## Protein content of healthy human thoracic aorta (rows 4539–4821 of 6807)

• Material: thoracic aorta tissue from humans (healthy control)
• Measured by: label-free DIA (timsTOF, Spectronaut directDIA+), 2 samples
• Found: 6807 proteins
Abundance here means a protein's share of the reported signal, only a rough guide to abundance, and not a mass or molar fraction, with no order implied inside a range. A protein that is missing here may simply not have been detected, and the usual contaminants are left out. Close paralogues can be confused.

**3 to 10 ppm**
{"gene name": "ABCF3", "name": "ATP-binding cassette sub-family F member 3"}
{"gene name": "ACAD10", "name": "Acyl-CoA dehydrogenase family member 10"}
{"gene name": "ADCY6", "name": "Adenylate cyclase type 6"}
{"gene name": "AGAP3", "name": "Arf-GAP with GTPase, ANK repeat and PH domain-containing protein 3"}
{"gene name": "AKAP8L", "name": "A-kinase anchor protein 8-like"}
{"gene name": "AMFR", "name": "E3 ubiquitin-protein ligase AMFR"}
{"gene name": "AMZ2", "name": "Archaemetzincin-2"}
{"gene name": "ANAPC7", "name": "Anaphase-promoting complex subunit 7"}
{"gene name": "ANKHD1", "name": "Ankyrin repeat and KH domain-containing protein 1"}
{"gene name": "ANKRD44", "name": "Serine/threonine-protein phosphatase 6 regulatory ankyrin repeat subunit B"}
{"gene name": "ANXA8", "name": "Annexin A8"}
{"gene name": "APH1A", "name": "Gamma-secretase subunit APH-1A"}
{"gene name": "AQR", "name": "RNA helicase aquarius"}
{"gene name": "ARID1B", "name": "AT-rich interactive domain-containing protein 1B"}
{"gene name": "ASAP2", "name": "Arf-GAP with SH3 domain, ANK repeat and PH domain-containing protein 2"}
{"gene name": "ATG12", "name": "Ubiquitin-like protein ATG12"}
{"gene name": "ATG4B", "name": "Cysteine protease ATG4B"}
{"gene name": "ATP7A", "name": "P-type Cu(+) transporter"}
{"gene name": "B3GAT3", "name": "Galactosylgalactosylxylosylprotein 3-beta-glucuronosyltransferase 3"}
{"gene name": "BMPR1A", "name": "Bone morphogenetic protein receptor type-1A"}
{"gene name": "BRAF", "name": "Serine/threonine-protein kinase B-raf"}
{"gene name": "BRI3", "name": "Membrane protein BRI3"}
{"gene name": "C1RL", "name": "Complement C1r subcomponent-like protein"}
{"gene name": "C5AR1", "name": "C5a anaphylatoxin chemotactic receptor 1"}
{"gene name": "CACNA2D2", "name": "Voltage-dependent calcium channel subunit alpha-2/delta-2"}
{"gene name": "CC2D1B", "name": "Coiled-coil and C2 domain-containing protein 1B"}
{"gene name": "CD180", "name": "CD180 antigen"}
{"gene name": "CD300LG", "name": "CMRF35-like molecule 9"}
{"gene name": "CD84", "name": "SLAM family member 5"}
{"gene name": "CDC27", "name": "Cell division cycle protein 27 homolog"}
{"gene name": "CDK2", "name": "Cyclin-dependent kinase 2"}
{"gene name": "CDV3", "name": "Protein CDV3 homolog"}
{"gene name": "CERS6", "name": "Ceramide synthase 6"}
{"gene name": "CGNL1", "name": "Cingulin-like protein 1"}
{"gene name": "CHERP", "name": "Calcium homeostasis endoplasmic reticulum protein"}
{"gene name": "CHP1", "name": "Calcineurin B homologous protein 1"}
{"gene name": "CHST6", "name": "Carbohydrate sulfotransferase 6"}
{"gene name": "CIDEA", "name": "Lipid transferase CIDEA"}
{"gene name": "CLPX", "name": "ATP-dependent clpX-like chaperone, mitochondrial"}
{"gene name": "CMKLR1", "name": "Chemerin-like receptor 1"}
{"gene name": "CMSS1", "name": "Protein CMSS1"}
{"gene name": "CNEP1R1", "name": "Nuclear envelope phosphatase-regulatory subunit 1"}
{"gene name": "CNNM3", "name": "Metal transporter CNNM3"}
{"gene name": "COBLL1", "name": "Cordon-bleu protein-like 1"}
{"gene name": "COG1", "name": "Conserved oligomeric Golgi complex subunit 1"}
{"gene name": "COG7", "name": "Conserved oligomeric Golgi complex subunit 7"}
{"gene name": "COPS6", "name": "COP9 signalosome complex subunit 6"}
{"gene name": "COPZ2", "name": "Coatomer subunit zeta-2"}
{"gene name": "CRABP2", "name": "Cellular retinoic acid-binding protein 2"}
{"gene name": "CRISPLD2", "name": "Cysteine-rich secretory protein LCCL domain-containing 2"}
{"gene name": "CSNK1G3", "name": "Casein kinase I isoform gamma-3"}
{"gene name": "CSNK2B", "name": "Casein kinase II subunit beta"}
{"gene name": "CTR9", "name": "RNA polymerase-associated protein CTR9 homolog"}
{"gene name": "CYTH3", "name": "Cytohesin-3"}
{"gene name": "DBR1", "name": "Lariat debranching enzyme"}
{"gene name": "DCPS", "name": "m7GpppX diphosphatase"}
{"gene name": "DFFA", "name": "DNA fragmentation factor subunit alpha"}
{"gene name": "DOK1", "name": "Docking protein 1"}
{"gene name": "DPF2", "name": "Zinc finger protein ubi-d4"}
{"gene name": "DTX3", "name": "Probable E3 ubiquitin-protein ligase DTX3"}
{"gene name": "DYM", "name": "Dymeclin"}
{"gene name": "EEF2K", "name": "Eukaryotic elongation factor 2 kinase"}
{"gene name": "EFNB2", "name": "Ephrin-B2"}
{"gene name": "EGLN1", "name": "Egl nine homolog 1"}
{"gene name": "EHBP1", "name": "EH domain-binding protein 1"}
{"gene name": "EIF3K", "name": "Eukaryotic translation initiation factor 3 subunit K"}
{"gene name": "ELAPOR2", "name": "Endosome/lysosome-associated apoptosis and autophagy regulator family member 2"}
{"gene name": "EPN1", "name": "Epsin-1"}
{"gene name": "EVL", "name": "Ena/VASP-like protein"}
{"gene name": "EXOG", "name": "Nuclease EXOG, mitochondrial"}
{"gene name": "EXOSC3", "name": "Exosome complex component RRP40"}
{"gene name": "EXOSC6", "name": "Exosome complex component MTR3"}
{"gene name": "FAM120B", "name": "Constitutive coactivator of peroxisome proliferator-activated receptor gamma"}
{"gene name": "FARS2", "name": "Phenylalanine--tRNA ligase, mitochondrial"}
{"gene name": "FCGR3A", "name": "Fc gamma receptor IIIa"}
{"gene name": "FCN2", "name": "Ficolin-2"}
{"gene name": "FIBIN", "name": "Fin bud initiation factor homolog"}
{"gene name": "FLT1", "name": "Vascular endothelial growth factor receptor 1"}
{"gene name": "FMNL2", "name": "Formin-like protein 2"}
{"gene name": "FNDC3B", "name": "Fibronectin type III domain-containing protein 3B"}
{"gene name": "FPGT", "name": "Fucose-1-phosphate guanylyltransferase"}
{"gene name": "FTO", "name": "Alpha-ketoglutarate-dependent dioxygenase FTO"}
{"gene name": "FTSJ3", "name": "pre-rRNA 2'-O-ribose RNA methyltransferase FTSJ3"}
{"gene name": "FZD7", "name": "Frizzled-7"}
{"gene name": "GALK2", "name": "N-acetylgalactosamine kinase"}
{"gene name": "GDF10", "name": "Growth/differentiation factor 10"}
{"gene name": "GET4", "name": "Golgi to ER traffic protein 4 homolog"}
{"gene name": "GK", "name": "Glycerol kinase"}
{"gene name": "GLRX", "name": "Glutaredoxin-1"}
{"gene name": "GNAZ", "name": "Guanine nucleotide-binding protein G(z) subunit alpha"}
{"gene name": "GNPAT", "name": "Dihydroxyacetone phosphate acyltransferase"}
{"gene name": "GPRC5C", "name": "G-protein coupled receptor family C group 5 member C"}
{"gene name": "GSTZ1", "name": "maleylacetoacetate isomerase"}
{"gene name": "GTF2H2/GTF2H2C", "name": "General transcription factor IIH subunit 2"}
{"gene name": "H1-1", "name": "Histone H1.1"}
{"gene name": "HBS1L", "name": "HBS1-like protein"}
{"gene name": "HDHD3", "name": "Haloacid dehalogenase-like hydrolase domain-containing protein 3"}
{"gene name": "HECTD3", "name": "E3 ubiquitin-protein ligase HECTD3"}
{"gene name": "HECW2", "name": "E3 ubiquitin-protein ligase HECW2"}
{"gene name": "HEG1", "name": "Protein HEG homolog 1"}
{"gene name": "HEPH", "name": "Hephaestin"}
{"gene name": "HMGCS1", "name": "Hydroxymethylglutaryl-CoA synthase, cytoplasmic"}
{"gene name": "IGF2BP2", "name": "Insulin-like growth factor 2 mRNA-binding protein 2"}
{"gene name": "IGHV1-45", "name": "Immunoglobulin heavy variable 1-45"}
{"gene name": "IGKV6D-21", "name": "Immunoglobulin kappa variable 6D-21"}
{"gene name": "IL18", "name": "Interleukin-18"}
{"gene name": "IL33", "name": "Interleukin-33"}
{"gene name": "IL36G", "name": "Interleukin-36 gamma"}
{"gene name": "IMPA2", "name": "Inositol monophosphatase 2"}
{"gene name": "IMPDH1", "name": "Inosine-5'-monophosphate dehydrogenase 1"}
{"gene name": "IRAK1", "name": "Interleukin-1 receptor-associated kinase 1"}
{"gene name": "ISCA1", "name": "Iron-sulfur cluster assembly 1 homolog, mitochondrial"}
{"gene name": "ITGBL1", "name": "Integrin beta-like protein 1"}
{"gene name": "ITPR2", "name": "Inositol 1,4,5-trisphosphate-gated calcium channel ITPR2"}
{"gene name": "KHDRBS3", "name": "KH domain-containing, RNA-binding, signal transduction-associated protein 3"}
{"gene name": "KRT18", "name": "Keratin, type I cytoskeletal 18"}
{"gene name": "L1CAM", "name": "Neural cell adhesion molecule L1"}
{"gene name": "LILRA3", "name": "Leukocyte immunoglobulin-like receptor subfamily A member 3"}
{"gene name": "LILRB3", "name": "Leukocyte immunoglobulin like receptor B3"}
{"gene name": "LPGAT1", "name": "Acyl-CoA:lysophosphatidylglycerol acyltransferase 1"}
{"gene name": "LRCH1", "name": "Leucine-rich repeat and calponin homology domain-containing protein 1"}
{"gene name": "LUC7L3", "name": "Luc7-like protein 3"}
{"gene name": "LXN", "name": "Latexin"}
{"gene name": "LYPD5", "name": "Ly6/PLAUR domain-containing protein 5"}
{"gene name": "LZIC", "name": "Protein LZIC"}
{"gene name": "LZTFL1", "name": "Leucine zipper transcription factor-like protein 1"}
{"gene name": "MAIP1", "name": "m-AAA protease-interacting protein 1, mitochondrial"}
{"gene name": "MAP2K4", "name": "Dual specificity mitogen-activated protein kinase kinase 4"}
{"gene name": "MAP3K6", "name": "Mitogen-activated protein kinase kinase kinase 6"}
{"gene name": "MCUR1", "name": "Mitochondrial calcium uniporter regulator 1"}
{"gene name": "MEF2C", "name": "Myocyte-specific enhancer factor 2C"}
{"gene name": "MFAP1", "name": "Microfibrillar-associated protein 1"}
{"gene name": "MIB1", "name": "E3 ubiquitin-protein ligase MIB1"}
{"gene name": "MLST8", "name": "Target of rapamycin complex subunit LST8"}
{"gene name": "MMAA", "name": "Methylmalonic aciduria type A protein, mitochondrial"}
{"gene name": "MMP28", "name": "Matrix metalloproteinase-28"}
{"gene name": "MON1B", "name": "Vacuolar fusion protein MON1 homolog B"}
{"gene name": "MRI1", "name": "Methylthioribose-1-phosphate isomerase"}
{"gene name": "MRPL20", "name": "Large ribosomal subunit protein bL20m"}
{"gene name": "MRPL27", "name": "Large ribosomal subunit protein bL27m"}
{"gene name": "MRPL4", "name": "Large ribosomal subunit protein uL4m"}
{"gene name": "MRPS24", "name": "Small ribosomal subunit protein uS3m"}
{"gene name": "MRPS7", "name": "Small ribosomal subunit protein uS7m"}
{"gene name": "MSI2", "name": "RNA-binding protein Musashi homolog 2"}
{"gene name": "MSMO1", "name": "Methylsterol monooxygenase 1"}
{"gene name": "MTMR12", "name": "Myotubularin-related protein 12"}
{"gene name": "MUSTN1", "name": "Musculoskeletal embryonic nuclear protein 1"}
{"gene name": "MYOZ1", "name": "Myozenin-1"}
{"gene name": "NAALADL2", "name": "Inactive N-acetylated-alpha-linked acidic dipeptidase-like protein 2"}
{"gene name": "NADSYN1", "name": "Glutamine-dependent NAD(+) synthetase"}
{"gene name": "NAP1L5", "name": "Nucleosome assembly protein 1-like 5"}
{"gene name": "NAPG", "name": "Gamma-soluble NSF attachment protein"}
{"gene name": "NCAM2", "name": "Neural cell adhesion molecule 2"}
{"gene name": "NCBP2", "name": "Nuclear cap-binding protein subunit 2"}
{"gene name": "NDRG4", "name": "Protein NDRG4"}
{"gene name": "NFKBIA", "name": "NF-kappa-B inhibitor alpha"}
{"gene name": "NFYC", "name": "Nuclear transcription factor Y subunit gamma"}
{"gene name": "NME4", "name": "Nucleoside diphosphate kinase, mitochondrial"}
{"gene name": "NME7", "name": "Nucleoside diphosphate kinase homolog 7"}
{"gene name": "NMNAT1", "name": "Nicotinamide/nicotinic acid mononucleotide adenylyltransferase 1"}
{"gene name": "NOL11", "name": "Nucleolar protein 11"}
{"gene name": "NQO2", "name": "Ribosyldihydronicotinamide dehydrogenase [quinone]"}
{"gene name": "NRBP1", "name": "Nuclear receptor-binding protein"}
{"gene name": "NUB1", "name": "NEDD8 ultimate buster 1"}
{"gene name": "NUBP2", "name": "Cytosolic Fe-S cluster assembly factor NUBP2"}
{"gene name": "NUDT18", "name": "8-oxo-dGDP phosphatase NUDT18"}
{"gene name": "NUP188", "name": "Nucleoporin NUP188"}
{"gene name": "NUP35", "name": "Nucleoporin NUP35"}
{"gene name": "NUP58", "name": "Nucleoporin p58/p45"}
{"gene name": "NUP62", "name": "Nuclear pore glycoprotein p62"}
{"gene name": "OAF", "name": "Out at first protein homolog"}
{"gene name": "OCIAD2", "name": "OCIA domain-containing protein 2"}
{"gene name": "OSBPL10", "name": "Oxysterol-binding protein-related protein 10"}
{"gene name": "PALS1", "name": "Protein PALS1"}
{"gene name": "PARP9", "name": "Protein mono-ADP-ribosyltransferase PARP9"}
{"gene name": "PCDHB16/PCDHB8/PCDHB10/…", "name": "Protocadherin beta-16"}
{"gene name": "PDCD11", "name": "Protein RRP5 homolog"}
{"gene name": "PDE1B", "name": "Dual specificity calcium/calmodulin-dependent 3',5'-cyclic nucleotide phosphodiesterase 1B"}
{"gene name": "PDGFRA", "name": "Platelet-derived growth factor receptor alpha"}
{"gene name": "PDGFRL", "name": "Platelet-derived growth factor receptor-like protein"}
{"gene name": "PELO", "name": "Protein pelota homolog"}
{"gene name": "PFAS", "name": "Phosphoribosylformylglycinamidine synthase"}
{"gene name": "PFDN5", "name": "Prefoldin subunit 5"}
{"gene name": "PFKFB3", "name": "6-phosphofructo-2-kinase/fructose-2,6-biphosphatase 3"}
{"gene name": "PGAM2", "name": "Phosphoglycerate mutase 2"}
{"gene name": "PHF1", "name": "PHD finger protein 1"}
{"gene name": "PIK3R4", "name": "Phosphoinositide 3-kinase regulatory subunit 4"}
{"gene name": "PLCL1", "name": "Inactive phospholipase C-like protein 1"}
{"gene name": "POLR1C", "name": "DNA-directed RNA polymerases I and III subunit RPAC1"}
{"gene name": "POLR2H", "name": "DNA-directed RNA polymerases I, II, and III subunit RPABC3"}
{"gene name": "PPP1R21", "name": "Protein phosphatase 1 regulatory subunit 21"}
{"gene name": "PPP3CC", "name": "Serine/threonine-protein phosphatase 2B catalytic subunit gamma isoform"}
{"gene name": "PPWD1", "name": "Peptidylprolyl isomerase domain and WD repeat-containing protein 1"}
{"gene name": "PREX1", "name": "Phosphatidylinositol 3,4,5-trisphosphate-dependent Rac exchanger 1 protein"}
{"gene name": "PRICKLE2", "name": "Prickle-like protein 2"}
{"gene name": "PSMG2", "name": "Proteasome assembly chaperone 2"}
{"gene name": "PTPN9", "name": "Tyrosine-protein phosphatase non-receptor type 9"}
{"gene name": "PUM2", "name": "Pumilio homolog 2"}
{"gene name": "QRSL1", "name": "Glutamyl-tRNA(Gln) amidotransferase subunit A, mitochondrial"}
{"gene name": "RAD23A", "name": "UV excision repair protein RAD23 homolog A"}
{"gene name": "RASA2", "name": "Ras GTPase-activating protein 2"}
{"gene name": "RAVER2", "name": "Ribonucleoprotein PTB-binding 2"}
{"gene name": "RHEB", "name": "GTP-binding protein Rheb"}
{"gene name": "RNF14", "name": "E3 ubiquitin-protein ligase RNF14"}
{"gene name": "RNF214", "name": "RING finger protein 214"}
{"gene name": "RYR2", "name": "Ryanodine receptor 2"}
{"gene name": "S1PR2", "name": "Sphingosine 1-phosphate receptor 2"}
{"gene name": "SCARB1", "name": "Scavenger receptor class B member 1"}
{"gene name": "SCARF2", "name": "Scavenger receptor class F member 2"}
{"gene name": "SEC24A", "name": "Protein transport protein Sec24A"}
{"gene name": "SERAC1", "name": "Protein SERAC1"}
{"gene name": "SGPP1", "name": "Sphingosine-1-phosphate phosphatase 1"}
{"gene name": "SGTA", "name": "Small glutamine-rich tetratricopeptide repeat-containing protein alpha"}
{"gene name": "SHANK3", "name": "SH3 and multiple ankyrin repeat domains protein 3"}
{"gene name": "SIAE", "name": "Sialate O-acetylesterase"}
{"gene name": "SLC1A2", "name": "Amino acid transporter"}
{"gene name": "SLC25A25", "name": "Mitochondrial adenyl nucleotide antiporter SLC25A25"}
{"gene name": "SLC25A32", "name": "Solute carrier family 25 member 32"}
{"gene name": "SLC35E1", "name": "Solute carrier family 35 member E1"}
{"gene name": "SLC7A6", "name": "Y+L amino acid transporter 2"}
{"gene name": "SMARCA4", "name": "SWI/SNF-related matrix-associated actin-dependent regulator of chromatin subfamily A member 4"}
{"gene name": "SMDT1", "name": "Essential MCU regulator, mitochondrial"}
{"gene name": "SMYD5", "name": "Protein-lysine N-trimethyltransferase SMYD5"}
{"gene name": "SNX4", "name": "Sorting nexin-4"}
{"gene name": "SPECC1L", "name": "Cytospin-A"}
{"gene name": "SPEG", "name": "Striated muscle preferentially expressed protein kinase"}
{"gene name": "SPN", "name": "Leukosialin"}
{"gene name": "SRRM1", "name": "Serine/arginine repetitive matrix protein 1"}
{"gene name": "SRSF11", "name": "Serine/arginine-rich splicing factor 11"}
{"gene name": "ST6GAL2", "name": "Beta-galactoside alpha-2,6-sialyltransferase 2"}
{"gene name": "STAG2", "name": "Cohesin subunit SA-2"}
{"gene name": "STK10", "name": "Serine/threonine-protein kinase 10"}
{"gene name": "STUB1", "name": "E3 ubiquitin-protein ligase CHIP"}
{"gene name": "STXBP2", "name": "Syntaxin-binding protein 2"}
{"gene name": "SUDS3", "name": "Sin3 histone deacetylase corepressor complex component SDS3"}
{"gene name": "SULT1A3/SULT1A4", "name": "Sulfotransferase 1A3"}
{"gene name": "SYDE1", "name": "Rho GTPase-activating protein SYDE1"}
{"gene name": "TAB1", "name": "TGF-beta-activated kinase 1 and MAP3K7-binding protein 1"}
{"gene name": "TAOK3", "name": "Serine/threonine-protein kinase TAO3"}
{"gene name": "TARS3", "name": "Threonine--tRNA ligase 2, cytoplasmic"}
{"gene name": "TBC1D10A", "name": "TBC1 domain family member 10A"}
{"gene name": "TBC1D4", "name": "TBC1 domain family member 4"}
{"gene name": "TBK1", "name": "Serine/threonine-protein kinase TBK1"}
{"gene name": "TCAF2", "name": "TRPM8 channel-associated factor 2"}
{"gene name": "TGFBR2", "name": "TGF-beta receptor type-2"}
{"gene name": "TGFBRAP1", "name": "Transforming growth factor-beta receptor-associated protein 1"}
{"gene name": "THOC6", "name": "THO complex subunit 6"}
{"gene name": "THRB", "name": "Thyroid hormone receptor beta"}
{"gene name": "TLCD3A", "name": "TLC domain-containing protein 3A"}
{"gene name": "TMED3", "name": "Transmembrane emp24 domain-containing protein 3"}
{"gene name": "TMEM143", "name": "Transmembrane protein 143"}
{"gene name": "TMEM175", "name": "Endosomal/lysosomal proton channel TMEM175"}
{"gene name": "TMEM181", "name": "Transmembrane protein 181"}
{"gene name": "TMEM201", "name": "Transmembrane protein 201"}
{"gene name": "TNPO3", "name": "Transportin-3"}
{"gene name": "TOR1B", "name": "Torsin-1B"}
{"gene name": "TPRG1L", "name": "Tumor protein p63-regulated gene 1-like protein"}
{"gene name": "TRAF3", "name": "TNF receptor-associated factor 3"}
{"gene name": "TRAPPC4", "name": "Trafficking protein particle complex subunit 4"}
{"gene name": "TRIP4", "name": "Activating signal cointegrator 1"}
{"gene name": "TRNT1", "name": "CCA tRNA nucleotidyltransferase 1, mitochondrial"}
{"gene name": "TRPS1", "name": "Zinc finger transcription factor Trps1"}
{"gene name": "TSPAN15", "name": "Tetraspanin-15"}
{"gene name": "TSPAN8", "name": "Tetraspanin-8"}
{"gene name": "UBL3", "name": "Ubiquitin-like protein 3"}
{"gene name": "UPF2", "name": "Regulator of nonsense transcripts 2"}
{"gene name": "USP24", "name": "Ubiquitin carboxyl-terminal hydrolase 24"}
{"gene name": "VIT", "name": "Vitrin"}
{"gene name": "VNN2", "name": "Pantetheine hydrolase VNN2"}
{"gene name": "VPS13A", "name": "Intermembrane lipid transfer protein VPS13A"}
{"gene name": "VPS33B", "name": "Vacuolar protein sorting-associated protein 33B"}
{"gene name": "WDFY3", "name": "WD repeat and FYVE domain-containing protein 3"}
{"gene name": "WDFY4", "name": "WD repeat- and FYVE domain-containing protein 4"}
{"gene name": "WDR11", "name": "WD repeat-containing protein 11"}
{"gene name": "WIPI1", "name": "WD repeat domain phosphoinositide-interacting protein 1"}
{"gene name": "WWP2", "name": "NEDD4-like E3 ubiquitin-protein ligase WWP2"}
{"gene name": "XRCC1", "name": "DNA repair protein XRCC1"}
{"gene name": "XRN2", "name": "5'-3' exoribonuclease 2"}
{"gene name": "YIPF2", "name": "Protein YIPF2"}
{"gene name": "YIPF3", "name": "Protein YIPF3"}
{"gene name": "ZC3H7A", "name": "Zinc finger CCCH domain-containing protein 7A"}
{"gene name": "ZDHHC17", "name": "Palmitoyltransferase ZDHHC17"}
{"gene name": "ZPR1", "name": "Zinc finger protein ZPR1"}